== TMEM53 (Transmembrane protein 53), Homo sapiens [Q6P2H8] ==

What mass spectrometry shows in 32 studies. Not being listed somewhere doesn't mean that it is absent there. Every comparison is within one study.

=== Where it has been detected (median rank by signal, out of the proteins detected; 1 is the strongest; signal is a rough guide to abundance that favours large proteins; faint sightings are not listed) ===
- sperm [no. 1300 of 5000 (5 studies, 540 to 2800)]
- PSN1 cells [no. 1900 of 8900 (1 study)]
- liver spheroids [no. 2900 of 5900 (1 study)]
- hepatocytes [no. 2800 of 5100 (3 studies, 1900 to 3400)]
- liver [no. 3000 of 6000 (3 studies, 1700 to 3300)]
- HepG2 cells [no. 3700 of 8100 (2 studies, 2100 to 5200)]
- jejunal enteroids [no. 4100 of 6700 (1 study)]
- iPSC-derived dopaminergic neurons [no. 4800 of 8800 (1 study)]
- intestinal organoid monolayers (Homo sapiens with microbial community) [no. 4200 of 6300 (1 study)]
- thoracic aorta [no. 4400 of 6800 (1 study)]
- microglia [no. 4600 of 7200 (1 study)]

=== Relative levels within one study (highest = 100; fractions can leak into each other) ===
- hepatocytes 100, hepatic stellate cells 4, liver sinusoidal endothelial cells 1

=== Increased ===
- RSL3 vs vehicle (DMSO), in human HT-1080 fibrosarcoma cells: 1.5x (n=3)
- replicative senescent vs proliferative, in NP-40-insoluble fraction of human IMR90 lung fibroblasts: 1.8x (n=4)
- replicative senescent vs proliferative, both ATP-supplemented, in NP-40-insoluble fraction of human IMR90 lung fibroblasts: 1.9x (n=4)
- serum starvation (0.01% FBS, 1 day) vs complete medium, in proliferative early-passage human IMR90 lung fibroblasts: quantified only in Starvation (n=3)
- replicative senescence vs proliferative, in human IMR90 lung fibroblasts: 2.2x (n=4)
- replicative senescence vs proliferative, both treated with 8 uM Bortezomib for 4 h, in human IMR90 lung fibroblasts: quantified only in Senescent + Bortezomib (n=4)
- day 1 vs day 0 of neuronal differentiation, in H9 human embryonic stem cells differentiating into induced neurons by NGN2 induction: 1.8x (n=2)
- day 2 vs day 0 of neuronal differentiation, in H9 human embryonic stem cells differentiating into induced neurons by NGN2 induction: 2.6x (n=2)
- day 4 vs day 0 of neuronal differentiation, in H9 human embryonic stem cells differentiating into induced neurons by NGN2 induction: 2.1x (n=2)
- day 6 vs day 0 of neuronal differentiation, in H9 human embryonic stem cells differentiating into induced neurons by NGN2 induction: 1.9x (n=2); this study has 3 more such comparisons
- day 17 of differentiation vs day 0, in human induced pluripotent stem cells differentiated into keratinocytes in culture: 2.5x (n=5)
- palbociclib (7 days) vs DMSO, in serum-containing medium, in human MDA-MB-231 breast cancer cells: 2.2x (n=2)
- palbociclib (7 days) vs DMSO, serum-free medium for the last 24 h, in human MDA-MB-231 breast cancer cells: 1.7x (n=3)
- compound T (48 h) vs DMSO, in human PC3 cells: 1.6x (n=3)
- rosiglitazone vs DMSO (8 days), in in vitro differentiated human SGBS adipocytes: 2.3x (n=3)
- 10 µM TCBPS vs DMSO (8 days), in in vitro differentiated human SGBS adipocytes: 1.6x (n=4)
- hypoxia vs normoxia, both at pH 6.4, in human SW1222 colorectal cancer cells: 2.1x (n=3)

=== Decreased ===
- FBL knockdown vs scrambled control, 48 h, in cultured human cells: 1.3x (n=3)
- passage 0 vs day 17 of differentiation, in human induced pluripotent stem cells differentiated into keratinocytes in culture: 1.6x (n=5)
- lymphocyte-rich hepatocellular carcinoma vs adjacent normal tissue, in formalin-fixed paraffin-embedded liver tissue from patients with hepatocellular carcinoma: 3.9x (n=13)
- 10 µM TBBPA vs DMSO (4 days), in in vitro differentiated human SGBS adipocytes: 2.1x (n=4)
- 10 µM TBBPA vs DMSO (8 days), in in vitro differentiated human SGBS adipocytes: 5x (n=4)
- 10 µM TCBPA vs DMSO (8 days), in in vitro differentiated human SGBS adipocytes: 2.4x (n=4)

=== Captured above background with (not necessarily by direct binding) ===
- wild-type envelope pull-down vs control pull-down, in anti-FLAG pull-downs from human HaCaT keratinocytes expressing FLAG-tagged dengue virus envelope protein: quantified only in HaCaT WT E (n=3)

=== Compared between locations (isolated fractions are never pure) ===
- hepatic stellate cells vs hepatocytes, in Homo sapiens: 27x lower (n=3)
- liver sinusoidal endothelial cells vs hepatocytes, in Homo sapiens: 110x lower (n=3)

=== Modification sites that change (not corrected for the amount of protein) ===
- S25 phosphorylation (Q6P2H8): vvDD-IL2 vaccinia virus infection vs mock, in human PANC-1 pancreatic carcinoma cells: 1.3x higher (n=4)